== Pseudomonas aeruginosa PA14_44240 Putative glutamine synthetase [A0A0H2Z9B6] ==

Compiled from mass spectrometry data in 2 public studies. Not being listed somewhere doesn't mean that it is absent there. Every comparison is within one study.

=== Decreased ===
Pseudomonas aeruginosa UCBPP-PA14 cells in MOPS minimal medium | transition to carbon starvation (immediately after switch) vs 48 h nitrogen starvation | 1.7-fold (n=4)
Pseudomonas aeruginosa UCBPP-PA14 cells in MOPS minimal medium | 24 h carbon starvation (after nitrogen starvation) vs 48 h nitrogen starvation | 2.1-fold (n=4)
Pseudomonas aeruginosa UCBPP-PA14 cells in MOPS minimal medium | nutrient-replete growth vs 48 h nitrogen starvation | 5.5-fold (n=4)
Pseudomonas aeruginosa PA14 liquid cultures | 10 h vs 1 h of growth | 1.5-fold (n=4)